# si:ch211-243g18.2, Si:ch211-243g18.2 in Danio rerio

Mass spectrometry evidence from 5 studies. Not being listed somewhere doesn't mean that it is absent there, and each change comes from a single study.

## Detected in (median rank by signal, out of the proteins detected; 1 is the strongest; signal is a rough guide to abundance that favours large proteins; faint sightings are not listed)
larva; rank 610 of 6000 (1 study)
embryo; rank 880 of 7700 (1 study)
larval trunk; rank 770 of 5700 (1 study)
endothelial cells; rank 570 of 2000 (1 study)
liver; rank 1600 of 5200 (1 study)

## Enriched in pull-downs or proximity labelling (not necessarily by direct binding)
AHA-labeled (4 mM, 48 h) vs unlabeled control [BONCAT (DBCO-agarose click) pull-downs from whole zebrafish larvae]: 7x (n=3)